Title: pre-rRNA 2'-O-ribose RNA methyltransferase FTSJ3 (FTSJ3), Homo sapiens (entries 1 to 288 of 864)

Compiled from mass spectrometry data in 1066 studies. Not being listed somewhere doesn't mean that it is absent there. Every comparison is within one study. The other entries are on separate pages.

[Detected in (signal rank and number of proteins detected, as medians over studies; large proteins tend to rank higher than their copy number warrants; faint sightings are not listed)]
- CHP-212 cells: rank 68 of 1900 (1 study)
- RC-K8 cells: rank 260 of 7800 (1 study)
- NCI-H929 cells: rank 290 of 8500 (1 study)
- KYSE-270 cells: rank 310 of 8300 (1 study)
- 1321N1 cells: rank 400 of 11000 (1 study)
- RCC4 cells: rank 380 of 6300 (1 study)
- SF188 cells: rank 280 of 2800 (1 study)
- low-grade serous ovarian cancer cells: rank 320 of 3400 (1 study)
- 451Lu cells: rank 360 of 4000 (1 study)
- A375R cells: rank 440 of 5600 (1 study)
- A549 cells (Homo sapiens with Simian adenovirus Y25 with Severe acute respiratory syndrome coronavirus 2): rank 470 of 6400 (1 study)
- SU.86.86 cells: rank 530 of 7900 (1 study)
- 293T cells (Homo sapiens with Severe acute respiratory syndrome coronavirus 2): rank 530 of 7600 (1 study)
- JJN-3 cells: rank 570 of 8400 (1 study)
- NCI-H1568 cells: rank 530 of 7200 (1 study)
- MEL202 R625G-DEG cells: rank 560 of 7900 (1 study)
- LM2 cells: rank 550 of 7400 (1 study)
- 1BR3-hTERT cells: rank 550 of 7400 (1 study)
- MDA-MB-435 cells: rank 300 of 2000 (1 study)
- HEK293T cells (Homo sapiens with Human immunodeficiency virus 1): rank 200 of 800 (1 study)
- SNU-423 cells: rank 560 of 6600 (1 study)
- naive pluripotent stem cells: rank 460 of 4300 (1 study)
- cultured breast cell line: rank 580 of 6900 (1 study)
- fibroblasts (Homo sapiens with Human betaherpesvirus 5): rank 580 of 6900 (1 study)
- MCF7 and T47D cells: rank 620 of 7400 (1 study)
- proximal tubular epithelial cells: rank 580 of 6400 (1 study)
- giant cell tumor of bone cells: rank 640 of 7000 (1 study)
- embryonic stem cells: rank 650 of 7100 (6 studies, 480 to 2200)
- IGROV1 cells: rank 560 of 5200 (1 study)
- T-REx-293 cells: rank 660 of 7100 (2 studies, 630 to 690)
- EGI-1 cells: rank 600 of 5800 (1 study)
- A549 cells (Homo sapiens with Human adenovirus C serotype 5): rank 600 of 5600 (1 study)
- RD cells (Homo sapiens with Enterovirus A71): rank 420 of 2600 (1 study)
- NIH:OVCAR-3 cells: rank 580 of 4900 (1 study)
- KCNR cells: rank 790 of 8700 (1 study)
- LNCaP AI cells: rank 690 of 6700 (1 study)
- A375 cells: rank 640 of 5800 (15 studies, middle half 450 to 940)
- ES-2 cells: rank 590 of 4800 (1 study)
- MCF7-TR cells: rank 310 of 1300 (1 study)
- HEK293T cells (Homo sapiens with Severe acute respiratory syndrome coronavirus 2): rank 640 of 5200 (1 study)
- SK-N-SH cells (Homo sapiens with Severe acute respiratory syndrome coronavirus 2): rank 600 of 4600 (1 study)
- NALM-6 cells: rank 820 of 8100 (1 study)
- Huh7 cells (Homo sapiens with MERS coronavirus): rank 770 of 6900 (1 study)
- gastric cancer cell lines: rank 810 of 7500 (1 study)
- CaOV3 cells: rank 670 of 5000 (1 study)
- MD55A3 cells: rank 840 of 7700 (1 study)
- HT-1080 cells: rank 680 of 5000 (5 studies, 370 to 1700)
- 293T cells: rank 720 of 5400 (2 studies, 510 to 920)
- Mast97 cells: rank 920 of 8700 (1 study)
- TIG-3 cells: rank 800 of 6700 (1 study)
- RPMI-8226 cells: rank 690 of 4900 (3 studies, 350 to 2200)
- WM-266-4 cells: rank 490 of 2500 (1 study)
- SH-SY5Y cells: rank 840 of 7100 (15 studies, middle half 710 to 1100)
- A549-hACE2 cells (Homo sapiens with Severe acute respiratory syndrome coronavirus 2): rank 820 of 6700 (1 study)
- ERα-CALUX cells: rank 690 of 4700 (1 study)
- cultured cancer cells: rank 920 of 8300 (1 study)
- K029A cells: rank 820 of 6600 (1 study)
- stem cell-derived cerebral organoids: rank 760 of 5600 (1 study)
- PC-3 and PC-3M cells: rank 520 of 2600 (1 study)
- A549-hACE2 cells: rank 830 of 6700 (1 study)
- OVSAHO cells: rank 720 of 5000 (1 study)
- HaCaT cells (Homo sapiens with Human alphaherpesvirus 1): rank 780 of 5800 (1 study)
- HFFF2 cells: rank 840 of 6700 (1 study)
- T-ALL cells: rank 900 of 7500 (1 study)
- HepAD38 cells: rank 690 of 4400 (1 study)
- MCF7 cells: rank 680 of 4200 (35 studies, middle half 500 to 1100)
- SK-MEL-147 cells: rank 940 of 8000 (1 study)
- OV231 cells: rank 900 of 7200 (1 study)
- MelJuSo cells: rank 750 of 5000 (2 studies, 510 to 1000)
- SK-MEL-28 cells: rank 890 of 7000 (2 studies, 690 to 1100)
- Hep3B2.1-7 cells: rank 870 of 6600 (1 study)
- HCT116 cells: rank 780 of 5300 (33 studies, middle half 580 to 880)
- KMS-34 cells: rank 740 of 4700 (1 study)
- HMC3 cells: rank 970 of 8100 (2 studies, 970 to 980)
- Hs 578T cells: rank 820 of 5600 (2 studies, 810 to 830)
- PSN1 cells: rank 1000 of 8900 (1 study)
- SW480 and SW620 cells: rank 660 of 3700 (1 study)
- U1 cells (Homo sapiens with Human immunodeficiency virus 1): rank 880 of 6400 (1 study)
- VL-17A cells: rank 860 of 6100 (1 study)
- SeAx cells: rank 650 of 3500 (1 study)
- osteosarcoma cells: rank 930 of 7100 (1 study)
- N/TERT-1 keratinocytes: rank 920 of 6900 (1 study)
- OMM2.3 cells: rank 640 of 3300 (1 study)
- BT-20 cells: rank 1000 of 8100 (1 study)
- TT cells: rank 1000 of 8100 (1 study)
- breast cell lines: rank 550 of 2300 (1 study)
- SNU-C5 cells (Homo sapiens with Escherichia coli): rank 1100 of 9100 (1 study)
- A431 cells: rank 1000 of 8000 (2 studies, 830 to 1200)
- 22Rv1 cells: rank 820 of 5200 (7 studies, 730 to 3300)
- RD cells: rank 1000 of 7700 (2 studies, 840 to 1200)
- PEO1 cells: rank 900 of 6300 (1 study)
- KBM-7 cells: rank 990 of 7500 (1 study)
- U2OS cells: rank 800 of 4800 (20 studies, middle half 600 to 1100)
- NT2 cells: rank 900 of 6100 (2 studies, 840 to 950)
- valve interstitial cells: rank 1000 of 7600 (1 study)
- prostate cancer cells: rank 790 of 4500 (4 studies, 420 to 1200)
- 1411H cells: rank 540 of 2100 (1 study)
- ovarian clear cell carcinoma cells: rank 920 of 6100 (1 study)
- SNU-C5 cells: rank 1100 of 8000 (1 study)
- kidney tubular epithelial cells: rank 1100 of 9200 (1 study)
- Caki-1 cells: rank 690 of 3400 (1 study)
- Caco-2 cells: rank 930 of 6000 (4 studies, 270 to 2300)
- Huh7 cells (Homo sapiens with Severe acute respiratory syndrome coronavirus 2): rank 920 of 5900 (2 studies, 460 to 1400)
- SK-MEL-2 cells: rank 970 of 6600 (1 study)
- Huh7 cells: rank 1000 of 7000 (12 studies, middle half 880 to 1300)
- GP2d cells: rank 950 of 6200 (1 study)
- QBI-293 cells: rank 1000 of 7000 (1 study)
- MAST109 cells: rank 1100 of 8700 (1 study)
- H9 embryonic stem cells: rank 820 of 4600 (1 study)
- colon cancer cells: rank 950 of 6100 (1 study)
- OCI-Ly1 cells: rank 1100 of 7900 (1 study)
- A549 cells: rank 970 of 6200 (29 studies, middle half 770 to 1400)
- RMG-1 cells: rank 620 of 2500 (1 study)
- HFFF2 cells (Homo sapiens with Human betaherpesvirus 5): rank 1000 of 6800 (1 study)
- RKO cells: rank 900 of 5200 (9 studies, middle half 760 to 980)
- MDA-MB-231-LM2 cells: rank 940 of 5600 (1 study)
- pericytes: rank 1000 of 6500 (1 study)
- D283 Med cells: rank 1200 of 9600 (1 study)
- pluripotent stem cells: rank 950 of 5600 (1 study)
- KG-1 cells: rank 980 of 6000 (1 study)
- fibroblasts (Homo sapiens with human cytomegalovirus): rank 1000 of 6600 (1 study)
- KM12L4a cells: rank 960 of 5600 (1 study)
- RH36 cells: rank 840 of 4300 (1 study)
- HSC-6 cells: rank 730 of 3200 (1 study)
- A549 cells (Homo sapiens with Influenza A virus): rank 1100 of 7100 (4 studies, 330 to 1600)
- U937 cells: rank 950 of 5400 (6 studies, 790 to 1600)
- SaOS-2 cells: rank 950 of 5400 (2 studies, 410 to 1500)
- PLB-985 cells: rank 1000 of 5900 (1 study)
- SIG-M5 cells: rank 1000 of 5800 (1 study)
- colon organoids: rank 910 of 4800 (2 studies, 240 to 1600)
- pancreatic cancer cells: rank 1000 of 6300 (3 studies, 630 to 1100)
- Caco-2 cells (Homo sapiens with Severe acute respiratory syndrome coronavirus 2): rank 940 of 5100 (4 studies, 730 to 1400)
- LPS141 cells: rank 1100 of 6600 (1 study)
- SK-N-SH cells: rank 770 of 3300 (1 study)
- SK-N-BE(2) cells (Homo sapiens with Human alphaherpesvirus 3): rank 1000 of 5600 (1 study)
- HEK293T cells: rank 980 of 5300 (46 studies, middle half 820 to 1300)
- trophectoderm-like cells: rank 1300 of 8600 (1 study)
- iPSC-derived cardiac cells: rank 1100 of 6800 (1 study)
- A673 cells: rank 1000 of 5900 (2 studies, 690 to 1400)
- urothelial tumor cells: rank 830 of 3700 (1 study)
- induced pluripotent stem cells: rank 1200 of 7200 (19 studies, middle half 1000 to 1300)
- cancer cell lines: rank 1100 of 6900 (2 studies, 660 to 1600)
- SW1990 cells: rank 1100 of 7000 (1 study)
- Kasumi-1 cells: rank 920 of 4500 (3 studies, 760 to 920)
- OVCAR-3 cells: rank 1200 of 7300 (3 studies, 1100 to 1300)
- urothelial tumoroids: rank 850 of 3800 (1 study)
- Jurkat cells: rank 1100 of 6200 (17 studies, middle half 920 to 1200)
- NUGC cells: rank 660 of 2200 (1 study)
- A2780 cells: rank 1200 of 7300 (3 studies, 750 to 2200)
- NT2-D1 cells: rank 980 of 4800 (1 study)
- HFFF-TERT fibroblasts (Homo sapiens with human cytomegalovirus): rank 1100 of 5800 (1 study)
- HL-60 cells: rank 960 of 4600 (6 studies, 680 to 2200)
- H1688 cells: rank 660 of 2200 (1 study)
- C1R cells: rank 680 of 2200 (1 study)
- Flp-In T-REx 293 cells: rank 1300 of 8300 (1 study)
- HFFF-TERT fibroblasts (Homo sapiens with Human betaherpesvirus 5): rank 1200 of 7000 (2 studies, 730 to 1700)
- HEK293T cells (Homo sapiens with Human immunodeficiency virus 2): rank 410 of 820 (1 study)
- Ewing sarcoma xenograft tumors (Homo sapiens with Mus musculus): rank 1100 of 5600 (1 study)
- LS1034 cells: rank 1300 of 7900 (1 study)
- WM239A cells: rank 1200 of 7200 (1 study)
- HEK293 cells: rank 1100 of 6000 (47 studies, middle half 840 to 1500)
- TEX cells: rank 1200 of 6800 (1 study)
- HMy2.C1R cells: rank 1300 of 7700 (1 study)
- SK-BR-3 cells: rank 1100 of 5600 (3 studies, 680 to 1100)
- OCI-AML2 cells: rank 1100 of 5200 (2 studies, 830 to 1300)
- H1299 cells: rank 1100 of 5900 (2 studies, 1100 to 1200)
- iPSC-derived neuronal cells: rank 1300 of 7600 (1 study)
- patient-derived tumoroids: rank 1200 of 6600 (1 study)
- LS180 cells: rank 1500 of 11000 (1 study)
- embryoid bodies: rank 1300 of 7200 (1 study)
- fibroblasts (Homo sapiens with Murine respirovirus): rank 1300 of 7300 (1 study)
- urothelial cells: rank 1300 of 7500 (1 study)
- KM12 cells: rank 1100 of 5500 (2 studies, 720 to 1500)
- SD-1 cells: rank 1100 of 5700 (1 study)
- A431/CCKBR cells: rank 890 of 3500 (1 study)
- H4 cells: rank 1100 of 5100 (1 study)
- Expi293F cells: rank 880 of 3400 (1 study)
- Huh7 cells (Homo sapiens with SARS coronavirus): rank 1200 of 6500 (1 study)
- HUVEC-CS cells: rank 1200 of 5900 (1 study)
- KG-1a cells: rank 1200 of 6000 (1 study)
- hTERT RPE-1 cells: rank 1300 of 7100 (3 studies, 1000 to 2100)
- OCI-AML5 cells: rank 1200 of 5900 (1 study)
- SW620 cells: rank 1100 of 5000 (6 studies, 89 to 2600)
- fibroblasts: rank 1200 of 5700 (6 studies, 890 to 3100)
- JHOC-5 cells: rank 1300 of 6900 (2 studies, 590 to 1900)
- HPNE cells: rank 1100 of 4900 (1 study)
- peripheral blood AML blasts: rank 1100 of 5500 (1 study)
- A549-ACE2 cells: rank 1200 of 5700 (3 studies, 690 to 1600)
- MM6 cells: rank 1200 of 5900 (1 study)
- A549 cells (Homo sapiens with Influenza B virus): rank 1100 of 5300 (1 study)
- Mono-Mac-6 cells: rank 1200 of 6000 (1 study)
- T2 cells: rank 1100 of 4700 (1 study)
- urothelial cells (Homo sapiens with BK polyomavirus): rank 1300 of 7500 (1 study)
- tumor pericytes: rank 1200 of 5600 (1 study)
- renal proximal tubular epithelial cells: rank 1300 of 7500 (1 study)
- Flp-In 293 cells: rank 1400 of 7700 (1 study)
- renal proximal tubular epithelial cells (Homo sapiens with BK polyomavirus): rank 1300 of 7500 (1 study)
- HD-MB03 cells: rank 1000 of 4300 (2 studies)
- cervical squamous cell carcinoma cells: rank 1200 of 6300 (1 study)
- MDA-MB-468 cells: rank 1200 of 6200 (4 studies, 970 to 1700)
- NB1 cells: rank 1400 of 8300 (2 studies, 1100 to 1700)
- OE33 cells: rank 1100 of 4600 (2 studies, 1000 to 1100)
- Patu-T cells: rank 830 of 2800 (1 study)
- A549-ACE2 cells (Homo sapiens with Severe acute respiratory syndrome coronavirus 2): rank 1200 of 5700 (3 studies, 690 to 1700)
- SK-N-SH cells (Homo sapiens with Japanese encephalitis virus): rank 900 of 3200 (1 study)
- UT-7 cells: rank 1200 of 5900 (1 study)
- SKM-1 cells: rank 1300 of 6000 (1 study)
- ACHN cells: rank 950 of 3400 (1 study)
- SK-N-SH cells (Homo sapiens with West Nile virus): rank 920 of 3200 (1 study)
- MIA PaCa-2 cells: rank 1200 of 5200 (11 studies, middle half 990 to 1300)
- A-498 cells: rank 1200 of 5300 (2 studies)
- LNCaP cells: rank 1100 of 5000 (8 studies, middle half 720 to 1800)
- HFE cells: rank 670 of 1700 (1 study)
- HT-29 cells: rank 1400 of 7100 (6 studies, 820 to 2700)
- Caki-2 cells: rank 940 of 3300 (1 study)
- OVCAR-8 cells: rank 1300 of 6300 (2 studies, 740 to 1900)
- DAOY cells: rank 1300 of 5900 (2 studies, 980 to 1600)
- Panc 10.05 cells: rank 1200 of 5500 (1 study)
- lymphoblastoid cells: rank 1000 of 3600 (2 studies, 580 to 1400)
- RS4;11 cells: rank 1300 of 5800 (1 study)
- T47D cells: rank 1300 of 5600 (5 studies, 800 to 1600)
- MDA-MB-231 cells: rank 1100 of 4600 (36 studies, middle half 880 to 1600)
- Ramos cells: rank 1100 of 4500 (5 studies, 1100 to 2500)
- COR-L24 cells: rank 1500 of 8500 (1 study)
- HepG2 cells: rank 1300 of 6000 (20 studies, middle half 870 to 1600)
- SKOV3-IP1 cells: rank 1300 of 6300 (1 study)
- BJ-5ta cells: rank 1300 of 6400 (1 study)
- LM3 cells: rank 1200 of 5300 (1 study)
- A1847 cells: rank 1100 of 4400 (1 study)
- pericytes (Homo sapiens with Severe acute respiratory syndrome coronavirus 2): rank 1400 of 6500 (1 study)
- A549 cells (Homo sapiens with Severe acute respiratory syndrome coronavirus 2): rank 1100 of 4100 (4 studies, 520 to 2000)
- acute myeloid leukemia cells: rank 1100 of 4300 (1 study)
- ChiPS4 cells: rank 1100 of 3900 (1 study)
- HAP1 cells: rank 1400 of 7000 (12 studies, middle half 1000 to 1600)
- SW480 cells: rank 1400 of 6500 (9 studies, middle half 1300 to 1700)
- Calu-3 cells: rank 1500 of 7400 (2 studies, 770 to 2200)
- T24 cells: rank 1100 of 4400 (4 studies, 540 to 2100)
- CD4+ T cells: rank 1200 of 5200 (4 studies, 790 to 1800)
- imBMEP-A cells: rank 1000 of 3500 (1 study)
- pericytes (Homo sapiens with Human immunodeficiency virus 1 with Severe acute respiratory syndrome coronavirus 2): rank 1400 of 6500 (1 study)
- U-87 MG cells: rank 1300 of 5200 (4 studies, 750 to 1800)
- NCI-H838 cells: rank 980 of 3100 (1 study)
- neuroblastoma cells: rank 910 of 2700 (2 studies, 650 to 1200)
- NCI-H2030 cells: rank 1300 of 5600 (2 studies, 1200 to 1400)
- pancreatic stellate cells: rank 1100 of 4200 (1 study)
- ML-2 cells: rank 1300 of 5800 (1 study)
- MM.1S cells: rank 1300 of 5600 (8 studies, middle half 1100 to 1400)
- CuFi-5 cells: rank 1100 of 3700 (1 study)
- HaCaT cells: rank 1200 of 4900 (6 studies, 810 to 1600)
- low-grade serous ovarian carcinoma cell lines: rank 1300 of 5500 (1 study)
- LUHMES cells: rank 1200 of 4700 (2 studies, 1100 to 1300)
- NLF cells: rank 1100 of 3600 (1 study)
- K562 cells: rank 1400 of 5900 (23 studies, middle half 1100 to 1700)
- iPSC-derived neural cells: rank 1600 of 8300 (1 study)
- SUIT-2.028 cells: rank 740 of 1700 (1 study)
- HEK293 Flp-In cells: rank 1600 of 8400 (1 study)
- DLD-1 cells: rank 1100 of 3800 (9 studies, middle half 1000 to 1300)
- trophectoderm stem cells: rank 990 of 3000 (1 study)
- BLM cells: rank 1600 of 7700 (1 study)
- iPS cells: rank 1000 of 3400 (5 studies, 890 to 1600)
- HFFF-TERT fibroblasts: rank 1500 of 6900 (2 studies, 1200 to 1800)
- hESC-derived organoids: rank 1500 of 7200 (1 study)
- SUM159PT cells: rank 1300 of 5600 (6 studies, 340 to 1700)
- ECRF24 cells: rank 1000 of 3300 (1 study)
- H460 cells: rank 1300 of 4800 (2 studies, 830 to 1700)
- ARPE-19 cells: rank 1500 of 6600 (2 studies, 1200 to 1700)
- metastatic pancreatic ductal adenocarcinoma tumor: rank 1500 of 7000 (1 study)
- HFFF-TERT fibroblasts (Homo sapiens with Vaccinia virus): rank 1500 of 6900 (2 studies, 1200 to 1800)
- BT-549 cells: rank 1400 of 5900 (4 studies, 1200 to 1700)
- QH cells: rank 1100 of 3500 (1 study)
- OCI-AML3 cells: rank 1200 of 4300 (3 studies, 1100 to 1200)
- BE(2)-C cells: rank 1400 of 5400 (2 studies, 1300 to 1400)
- HEL92.1.7 cells: rank 1400 of 5800 (1 study)
- SiHa cells (Homo sapiens with Human papillomavirus type 16): rank 1200 of 3900 (1 study)
- PC-3 cells: rank 1400 of 5200 (9 studies, middle half 1300 to 1700)
- SK-N-BE(2)-C cells: rank 1300 of 4700 (1 study)
- OV81.2 cells: rank 1600 of 7200 (1 study)
- THP-1 macrophages (Homo sapiens with Vaccinia virus): rank 1600 of 7200 (1 study)
- DU145 cells: rank 1500 of 6200 (2 studies, 950 to 2000)
- iPSC-derived astrocytes: rank 1600 of 6800 (4 studies, 780 to 1800)
- NCI-H660 cells: rank 1800 of 9500 (1 study)
- Calu-3 cells (Homo sapiens with Severe acute respiratory syndrome coronavirus 2): rank 1600 of 7400 (4 studies, 840 to 2600)
- NCI-H1975 cells: rank 1400 of 5500 (2 studies, 760 to 2100)
- myospheres: rank 950 of 2500 (1 study)
- MUTZ-3 cells: rank 1200 of 4200 (1 study)
- skin tumor: rank 1600 of 6500 (1 study)
- iPSC-derived astrocytes (Homo sapiens with JC polyomavirus): rank 1700 of 7600 (1 study)
- LN-229 cells: rank 1000 of 2900 (1 study)